Title: Trafficking protein particle complex subunit 2-like protein (TRAPPC2L) in Bos taurus

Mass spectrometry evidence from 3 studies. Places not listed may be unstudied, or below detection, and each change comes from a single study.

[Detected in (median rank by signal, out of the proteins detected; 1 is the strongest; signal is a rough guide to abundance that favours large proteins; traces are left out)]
- sperm | rank 1400 of 2500 (1 study)
- myoblasts | rank 2700 of 4800 (1 study)

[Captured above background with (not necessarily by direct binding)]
- anti-alpha4s pull-down vs OX8 control antibody pull-down, in immunoprecipitates from bovine testis: 35× (n=4)